Title: Staphylococcus aureus SAUSA300_1224 Uncharacterized protein [A0A0H2XGG4]

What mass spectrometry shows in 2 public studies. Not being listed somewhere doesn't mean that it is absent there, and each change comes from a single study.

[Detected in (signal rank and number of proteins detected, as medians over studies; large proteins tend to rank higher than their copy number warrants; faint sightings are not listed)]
cultured cells: #1300 of 1900 (1 study)

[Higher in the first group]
cells of Staphylococcus aureus USA300 LAC grown in TSB | 6 h vs 3 h of growth | 3.8× (n=4)
cells of Staphylococcus aureus USA300 LAC grown in TSB | 16 h vs 3 h of growth | 2.5× (n=4)